CNN2 – Calponin in Salmo salar

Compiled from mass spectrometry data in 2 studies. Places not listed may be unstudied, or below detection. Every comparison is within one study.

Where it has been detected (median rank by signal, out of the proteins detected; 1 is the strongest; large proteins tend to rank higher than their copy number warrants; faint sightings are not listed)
skin mucus: rank 550 of 860 (1 study)
pituitary gland: rank 2200 of 9400 (1 study)
cerebellum: rank 3900 of 9300 (1 study)
telencephalon: rank 4200 of 9700 (1 study)
optic tectum: rank 4700 of 9400 (1 study)
medulla oblongata: rank 4900 of 9100 (1 study)